# Staphylococcus aureus DhaK domain-containing protein (SAOUHSC_00655) [Q2G1Z0]

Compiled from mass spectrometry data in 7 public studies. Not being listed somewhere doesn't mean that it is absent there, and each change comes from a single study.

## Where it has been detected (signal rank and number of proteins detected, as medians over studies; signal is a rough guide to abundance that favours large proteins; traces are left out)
cultured cells  #460 of 1500 (6 studies, 270 to 770)

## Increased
Staphylococcus aureus USA300 JE2 strains grown in Mueller-Hinton broth; monensin-resistant mutant 3 vs susceptible parent strain: 1.5-fold (n=2)
Staphylococcus aureus USA300 JE2 strains grown in Mueller-Hinton broth; monensin-resistant mutant 4 vs susceptible parent strain: 1.6-fold (n=2)
Staphylococcus aureus NCTC 8325 cultures in exponential growth phase; 3.13 µM I16 vs DMSO, exponential phase: 1.9-fold (n=3)

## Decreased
Staphylococcus aureus NCTC 8325 bacteria adhered to 3D-printed Ti-6Al-4V ELI surfaces for 8 h; TiO2 nanotube surface vs plain 3D-printed titanium surface: 2.3-fold (n=3)